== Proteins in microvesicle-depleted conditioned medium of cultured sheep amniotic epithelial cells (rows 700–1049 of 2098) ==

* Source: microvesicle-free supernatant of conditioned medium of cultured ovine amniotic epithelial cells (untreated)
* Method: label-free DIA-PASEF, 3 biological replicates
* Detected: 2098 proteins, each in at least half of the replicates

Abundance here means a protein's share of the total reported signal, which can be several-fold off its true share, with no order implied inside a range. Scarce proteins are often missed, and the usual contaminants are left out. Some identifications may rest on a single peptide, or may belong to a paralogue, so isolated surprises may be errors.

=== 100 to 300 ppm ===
* ACAA2, Acetyl-Coenzyme A acyltransferase 2
* ADSS, Adenylosuccinate synthetase isozyme 2
* AGT, Angiotensinogen
* AK3, GTP:AMP phosphotransferase AK3, mitochondrial
* APOE, Apolipoprotein E
* APP, Amyloid-beta precursor protein
* ARL3, ADP-ribosylation factor-like protein 3
* ASIP, Agouti-signaling protein
* ATP1A1, Sodium/potassium-transporting ATPase subunit alpha-1
* ATP1B1, Sodium/potassium-transporting ATPase subunit beta-1
* B7TJ06, Fibronectin
* CARKD, ATP-dependent (S)-NAD(P)H-hydrate dehydratase
* CIAPIN1, Anamorsin
* CYB5, Cytochrome b5
* DRB1, MHC class II antigen
* FST, Follistatin
* GSTM3, Glutathione S-transferase
* HSPCA, Heat shock protein alpha
* IGFBP5, Insulin-like growth factor-binding protein 5
* INHBB, Inhibin beta B chain
* ITGB6, Integrin beta-6
* JEQ12_000079, Collagen alpha-3(VI) chain
* JEQ12_000132, ADP-ribosylhydrolase ARH3
* JEQ12_000174, Polyadenylate-binding protein
* JEQ12_000215, procollagen-proline 3-dioxygenase
* JEQ12_000351, CXXC motif containing zinc binding protein
* JEQ12_000388, Tumor-associated calcium signal transducer 2
* JEQ12_000421, Calcyclin-binding protein
* JEQ12_000518, Selenoprotein F
* JEQ12_000604, RNA-binding region-containing protein 3
* JEQ12_000630, Serine--tRNA ligase, cytoplasmic
* JEQ12_000632, Myosin-binding protein H-like
* JEQ12_000686, PPM-type phosphatase domain-containing protein
* JEQ12_000703, Cold shock domain-containing protein E1
* JEQ12_000718, Prostaglandin F2 receptor negative regulator
* JEQ12_000732, D-3-phosphoglycerate dehydrogenase
* JEQ12_000836, Methanethiol oxidase
* JEQ12_000858, EF-hand domain-containing protein
* JEQ12_000994, Nestin
* JEQ12_000998, Uncharacterized protein
* JEQ12_001066, Astrocytic phosphoprotein PEA-15
* JEQ12_001086, Uncharacterized protein
* JEQ12_001091, Prefoldin subunit 2
* JEQ12_001108, Heat shock 70 kDa protein 6
* JEQ12_001261, Heat shock 70 kDa protein 13
* JEQ12_001284, Vitamin K-dependent protein S
* JEQ12_001318, Omega-amidase NIT2
* JEQ12_001383, DNA-(apurinic or apyrimidinic site) endonuclease
* JEQ12_001459, non-specific serine/threonine protein kinase
* JEQ12_001498, LIM zinc-binding domain-containing protein
* JEQ12_001605, Large ribosomal subunit protein uL22
* JEQ12_001657, Pentraxin-related protein PTX3
* JEQ12_001707, Dynactin subunit 2
* JEQ12_001717, glycogenin glucosyltransferase
* JEQ12_001741, Plastin-1
* JEQ12_002036, S-formylglutathione hydrolase
* JEQ12_002081, NHL repeat-containing protein 3
* JEQ12_002083, FRAS1-related extracellular matrix protein 2
* JEQ12_002114, Heat shock protein 105 kDa
* JEQ12_002292, Gamma-glutamylaminecyclotransferase
* JEQ12_002309, Ephrin-B2
* JEQ12_002451, Histone H3
* JEQ12_002489, Uncharacterized protein
* JEQ12_002517, Lysosomal alpha-glucosidase
* JEQ12_002588, Meteorin-like protein
* JEQ12_002763, Uncharacterized protein
* JEQ12_003050, Myosin-10
* JEQ12_003052, RING-type domain-containing protein
* JEQ12_003063, Polyunsaturated fatty acid lipoxygenase ALOX15
* JEQ12_003185, Tax1-binding protein 3
* JEQ12_003217, Unconventional myosin-Ic
* JEQ12_003268, Fructose-bisphosphate aldolase
* JEQ12_003330, AP complex subunit beta
* JEQ12_003437, 60 kDa heat shock protein, mitochondrial
* JEQ12_003476, Fibromodulin
* JEQ12_003585, Calpain-2 catalytic subunit
* JEQ12_003710, Complement C1s subcomponent
* JEQ12_003764, Large ribosomal subunit protein eL22
* JEQ12_003822, von Willebrand factor A domain-containing protein 1
* JEQ12_004035, Plakophilin-1
* JEQ12_004091, Leucine-rich repeat transmembrane protein FLRT3
* JEQ12_004143, Neuropilin
* JEQ12_004323, isopentenyl-diphosphate Delta-isomerase
* JEQ12_004404, Uncharacterized protein
* JEQ12_004469, Probable aminopeptidase NPEPL1
* JEQ12_004494, peptidylprolyl isomerase
* JEQ12_004859, LCCL domain-containing protein
* JEQ12_004869, Cytochrome c oxidase subunit 4
* JEQ12_005110, Cadherin-3
* JEQ12_005118, Beta-2-syntrophin
* JEQ12_005289, F-box only protein 50
* JEQ12_005314, 5'-3' exonuclease PLD3
* JEQ12_005320, Flavin reductase (NADPH)
* JEQ12_005440, Echinoderm microtubule-associated protein-like 2
* JEQ12_005483, EH domain-containing protein 2
* JEQ12_005511, Large ribosomal subunit protein uL15/eL18 domain-containing protein
* JEQ12_005531, RuvB-like helicase
* JEQ12_005536, U1 small nuclear ribonucleoprotein 70 kDa
* JEQ12_005555, EF-hand domain-containing protein
* JEQ12_005566, AP-2 complex subunit alpha
* JEQ12_005581, Myosin-14
* JEQ12_005742, Small ribosomal subunit protein uS4
* JEQ12_005845, Matrix metalloproteinase-27
* JEQ12_005939, Oligoribonuclease, mitochondrial
* JEQ12_006158, Hemopexin
* JEQ12_006160, Sphingomyelin phosphodiesterase
* JEQ12_006474, 14-3-3 domain-containing protein
* JEQ12_006481, Exostosin-2
* JEQ12_006501, Diacylglycerol kinase
* JEQ12_006507, Prothrombin
* JEQ12_006519, 26S proteasome regulatory subunit 6A
* JEQ12_006651, Catenin delta-1
* JEQ12_006869, Integrin alpha-2
* JEQ12_006891, Succinyl-CoA:3-ketoacid-coenzyme A transferase
* JEQ12_006986, T-complex protein 1 subunit epsilon
* JEQ12_007165, Peptidyl-prolyl cis-trans isomerase D
* JEQ12_007225, Ribosomal protein
* JEQ12_007271, 26S proteasome non-ATPase regulatory subunit 9
* JEQ12_007289, GPN-loop GTPase 3
* JEQ12_007291, Vacuolar protein sorting-associated protein 29
* JEQ12_007368, Dynein light chain
* JEQ12_007552, MIR domain-containing protein
* JEQ12_007561, Crk-like protein
* JEQ12_007601, Ran-specific GTPase-activating protein
* JEQ12_007884, protein-lysine 6-oxidase
* JEQ12_007943, Protein transport protein SEC23
* JEQ12_007960, peptidylprolyl isomerase
* JEQ12_008087, Creatine kinase B-type
* JEQ12_008109, PDZ domain-containing protein
* JEQ12_008125, Ig-like domain-containing protein
* JEQ12_008449, Guanine nucleotide-binding protein G(i) subunit alpha-2
* JEQ12_008479, Glutamine--tRNA ligase
* JEQ12_008625, RuvB-like helicase
* JEQ12_008650, Low molecular weight phosphotyrosine protein phosphatase
* JEQ12_008736, Prostaglandin reductase 1
* JEQ12_008844, Isoleucine--tRNA ligase, cytoplasmic
* JEQ12_008953, PDZ and LIM domain protein 2
* JEQ12_008973, Vacuolar proton pump subunit B
* JEQ12_008984, Endoplasmic reticulum resident protein 44
* JEQ12_008993, Collagen alpha-1(XV) chain
* JEQ12_009029, Clathrin light chain
* JEQ12_009116, Annexin
* JEQ12_009209, 40S ribosomal protein S6
* JEQ12_009538, Trichohyalin-plectin-homology domain-containing protein
* JEQ12_009577, 26S proteasome non-ATPase regulatory subunit 14
* JEQ12_009619, Kinesin motor domain-containing protein
* JEQ12_009642, Aspartate--tRNA ligase, cytoplasmic
* JEQ12_009781, Elongation factor 1-beta
* JEQ12_009878, Desmin
* JEQ12_009939, Hexosyltransferase
* JEQ12_009969, Tyrosine--tRNA ligase
* JEQ12_010000, Cytosolic fatty-acid binding proteins domain-containing protein
* JEQ12_010056, Palmitoyltransferase
* JEQ12_010078, Stathmin
* JEQ12_010112, Large ribosomal subunit protein uL5
* JEQ12_010203, Ephrin type-A receptor 2
* JEQ12_010240, Collagen alpha-2(XI) chain
* JEQ12_010274, Small ribosomal subunit protein eS10
* JEQ12_010486, Sialidase-1
* JEQ12_010545, General transcription factor IIH subunit 4
* JEQ12_010836, Receptor-interacting serine/threonine-protein kinase 1
* JEQ12_010843, Serpin domain-containing protein
* JEQ12_010899, Serine protease 23
* JEQ12_010976, Serum amyloid A protein
* JEQ12_010992, von Willebrand factor A domain-containing protein 5A
* JEQ12_011138, Galactosylgalactosylxylosylprotein 3-beta-glucuronosyltransferase
* JEQ12_011158, Glycosyl hydrolase family 13 catalytic domain-containing protein
* JEQ12_011305, Serine/threonine-protein phosphatase
* JEQ12_011311, Coronin
* JEQ12_011315, peptidylprolyl isomerase
* JEQ12_011354, Src substrate cortactin
* JEQ12_011363, Cysteine--tRNA ligase, cytoplasmic
* JEQ12_011404, Tetraspanin
* JEQ12_011437, 26S proteasome non-ATPase regulatory subunit 13
* JEQ12_011566, Lysyl oxidase homolog 4
* JEQ12_011620, Uncharacterized protein
* JEQ12_011645, Glutathione S-transferase omega
* JEQ12_011653, Xaa-Pro aminopeptidase 1
* JEQ12_011706, Thioredoxin-dependent peroxide reductase, mitochondrial
* JEQ12_011710, BAG family molecular chaperone regulator 3
* JEQ12_011766, Glutaredoxin-3
* JEQ12_011857, Serpin domain-containing protein
* JEQ12_011910, Cadherin-2
* JEQ12_012073, L-type lectin-like domain-containing protein
* JEQ12_012196, N-acetylglucosamine-1-phosphotransferase subunit gamma
* JEQ12_012265, Tumor necrosis factor receptor superfamily member 12A
* JEQ12_012297, NmrA-like family domain-containing protein 1
* JEQ12_012378, Serine/threonine-protein kinase SMG1
* JEQ12_012480, Mitogen-activated protein kinase
* JEQ12_012566, Inactive C-alpha-formylglycine-generating enzyme 2
* JEQ12_012596, Eukaryotic translation initiation factor 4H
* JEQ12_012661, Uncharacterized protein
* JEQ12_012735, small monomeric GTPase
* JEQ12_012764, Protein tweety homolog
* JEQ12_012861, Lysosomal-trafficking regulator
* JEQ12_012932, hexokinase
* JEQ12_012975, Annexin
* JEQ12_012986, Urokinase-type plasminogen activator
* JEQ12_013043, Glutamate dehydrogenase 1, mitochondrial
* JEQ12_013127, Vascular endothelial growth factor C
* JEQ12_013148, Interferon regulatory factor 1
* JEQ12_013255, Hypoxanthine phosphoribosyltransferase
* JEQ12_013258, Uncharacterized protein
* JEQ12_013353, Dipeptidyl peptidase 2
* JEQ12_013488, Serine/threonine-protein phosphatase 2A activator
* JEQ12_013550, Golgin subfamily A member 1
* JEQ12_013551, Actin-related protein 2/3 complex subunit 5
* JEQ12_013729, EMILIN-1
* JEQ12_013897, Interleukin-1
* JEQ12_013955, Spectrin beta chain
* JEQ12_014044, Glutaminyl-peptide cyclotransferase
* JEQ12_014056, Cysteine-rich motor neuron 1 protein
* JEQ12_014135, LIM zinc-binding domain-containing protein
* JEQ12_014464, Twinfilin-1
* JEQ12_014573, Serine hydroxymethyltransferase
* JEQ12_014690, Histidine ammonia-lyase
* JEQ12_014947, Tyrosine-protein kinase STYK1
* JEQ12_015041, Tumor necrosis factor receptor superfamily member 1A
* JEQ12_015081, peptidylprolyl isomerase
* JEQ12_015169, Uncharacterized protein
* JEQ12_015329, Tissue factor pathway inhibitor 2
* JEQ12_015425, Semaphorin-3A
* JEQ12_015488, Dihydrolipoyl dehydrogenase
* JEQ12_015642, Adipocyte enhancer-binding protein 1
* JEQ12_015670, ILEI/PANDER domain-containing protein
* JEQ12_015860, Protein disulfide-isomerase A4
* JEQ12_016055, Cytokine receptor-like factor 1
* JEQ12_016308, Fibrinogen C-terminal domain-containing protein
* JEQ12_016324, Hsp90 co-chaperone Cdc37
* JEQ12_016394, small monomeric GTPase
* JEQ12_016440, Uncharacterized protein
* JEQ12_016507, Small glutamine-rich tetratricopeptide repeat-containing protein alpha
* JEQ12_016568, Peptidyl-prolyl cis-trans isomerase
* JEQ12_016575, Lysyl oxidase homolog
* JEQ12_016596, Clathrin light chain
* JEQ12_016618, Drebrin
* JEQ12_016723, Basigin
* JEQ12_016733, Polypyrimidine tract-binding protein 1
* JEQ12_016757, Cold-inducible RNA-binding protein
* JEQ12_016819, Testican-3
* JEQ12_016856, Prefoldin subunit 1
* JEQ12_016870, Dead end protein homolog 1
* JEQ12_016903, Cadherin domain-containing protein
* JEQ12_016991, Ras GTPase-activating protein-binding protein 1
* JEQ12_017052, Methionine adenosyltransferase 2 subunit beta
* JEQ12_017059, Arginine--tRNA ligase, cytoplasmic
* JEQ12_017106, Large ribosomal subunit protein uL4
* JEQ12_017116, Endoplasmic reticulum aminopeptidase 1
* JEQ12_017129, Peptidyl-glycine alpha-amidating monooxygenase
* JEQ12_017136, EPH-related receptor tyrosine kinase ligand 7
* JEQ12_017144, Alpha-mannosidase
* JEQ12_017197, calcium/calmodulin-dependent protein kinase
* JEQ12_017212, Caspase-6
* JEQ12_017242, Beta-mannosidase
* JEQ12_017247, Serine/threonine-protein phosphatase
* JEQ12_017277, Uncharacterized protein
* JEQ12_017386, Glucosamine-6-phosphate isomerase
* JEQ12_017505, C-X-C motif chemokine
* JEQ12_017511, EGF-like domain-containing protein
* JEQ12_017520, General vesicular transport factor p115
* JEQ12_017556, Heterogeneous nuclear ribonucleoprotein K
* JEQ12_017696, C-terminal-binding protein 1
* JEQ12_017777, Sulfatase N-terminal domain-containing protein
* JEQ12_017790, ERO1-like protein alpha
* JEQ12_017844, Large ribosomal subunit protein P1
* JEQ12_017879, Geranylgeranyl transferase type-2 subunit alpha
* JEQ12_017882, Magnesium-dependent phosphatase 1
* JEQ12_017915, Proteasome subunit beta type-11
* JEQ12_017916, Proteasome subunit beta
* JEQ12_018109, Kunitz-type protease inhibitor 1
* JEQ12_018196, Talin-2
* JEQ12_018221, Aldehyde dehydrogenase domain-containing protein
* JEQ12_018296, PH domain-containing protein
* JEQ12_018313, Ribosome receptor lysine/proline rich domain-containing protein
* JEQ12_018410, Polypeptide N-acetylgalactosaminyltransferase
* JEQ12_018420, Uncharacterized protein
* JEQ12_018467, NPC intracellular cholesterol transporter 2
* JEQ12_018531, Leucine-rich repeat transmembrane protein FLRT2
* JEQ12_018550, 26S proteasome regulatory subunit 4
* JEQ12_018813, RRM domain-containing protein
* JEQ12_018815, 5'-nucleotidase
* JEQ12_018823, Receptor-type tyrosine-protein phosphatase kappa
* JEQ12_018840, Syntaxin-7
* JEQ12_018884, Heme-binding protein 2
* JEQ12_018900, Alpha-L-fucosidase
* JEQ12_019309, PDZ domain-containing protein
* JEQ12_019373, SMB domain-containing protein
* JEQ12_019398, Stathmin
* JEQ12_019477, Polyadenylate-binding protein
* JEQ12_019494, Protein LYRIC
* JEQ12_019498, Carboxypeptidase Q
* JEQ12_019500, Syndecan
* JEQ12_019504, TGF-beta family profile domain-containing protein
* JEQ12_019571, Collagen alpha-1(XIV) chain
* JEQ12_019601, Matrix-remodeling-associated protein 5
* JEQ12_019736, non-specific serine/threonine protein kinase
* JEQ12_019739, Large ribosomal subunit protein P2
* JEQ12_019985, Proteolipid protein 2
* JEQ12_020180, Glucose-6-phosphate 1-dehydrogenase
* JEQ12_020232, Prefoldin subunit 3
* JEQ12_020236, 2-iminobutanoate/2-iminopropanoate deaminase
* JEQ12_020348, Four and a half LIM domains protein 1
* JEQ12_020373, Uncharacterized protein
* JEQ12_020399, Lysosome-associated membrane glycoprotein 2
* JEQ12_020605, Alpha-galactosidase
* LYPLA1, Acyl-protein thioesterase 1
* MTAP, S-methyl-5'-thioadenosine phosphorylase
* MYL3, Myosin light chain 3
* P02083, Hemoglobin fetal subunit beta
* PCBP2, poly(RC)-binding protein 2 isoform X17
* PF4, Platelet factor 4
* Q28752, LFA-3(Delta D2)
* RPS3A, Small ribosomal subunit protein eS1
* SAA1, Serum amyloid A protein
* SNRPD3, Small nuclear ribonucleoprotein Sm D3
* TCTP, Translationally-controlled tumor protein
* UBE2L3, E2 ubiquitin-conjugating enzyme
* UBQLN1, Ubiquilin 1
* UGP2, UTP--glucose-1-phosphate uridylyltransferase
* W5NQ85
* W5NSA6
* W5NU63
* W5NU67
* W5NU86
* W5NUY7
* W5NVG3
* W5NX17
* W5NYK9
* W5P3C6
* W5P3G5
* W5P7G4
* W5PAQ4
* W5PBR7
* W5PCW5
* W5PKX8
* W5PLU1
* W5PM96
* W5PPT6
* W5PZL5
* W5Q038
* W5Q517
* W5Q5K9
* W5Q759
* W5Q7B4
* W5Q9A3
* W5QE21
* W5QH46
* W5QI03
* W5QIL2
* W5QIW1